**Mus musculus Dnai1, Dynein axonemal intermediate chain 1**

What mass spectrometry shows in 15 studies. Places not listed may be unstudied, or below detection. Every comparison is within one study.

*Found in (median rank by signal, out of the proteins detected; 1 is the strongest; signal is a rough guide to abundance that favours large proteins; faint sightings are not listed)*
sperm; #480 of 4600 (2 studies, 380 to 580)
round spermatids; #1700 of 6100 (2 studies, 1200 to 2200)
alveolar type 2 cells; #1600 of 3700 (1 study)
forebrain; #2500 of 7600 (1 study)
testis; #2400 of 5500 (6 studies, 190 to 6800)
lung; #3900 of 7700 (2 studies, 2400 to 5400)

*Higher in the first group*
round spermatids vs late diplotene spermatocytes [sorted male germ cells from mouse testis]: 1.6x (n=3)
early pachytene vs zygotene spermatocytes [sorted male germ cells from mouse testis]: 8.1x (n=3)

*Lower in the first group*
Tmem232 knockout vs wild type [sperm from the cauda epididymis of 8-week-old male mice]: 2.6x (n=3)
early diplotene vs late pachytene spermatocytes [sorted male germ cells from mouse testis]: 2.3x (n=3)
Mov10l1 conditional knockout vs littermate control [testes of adult mice]: 8.1x (n=5)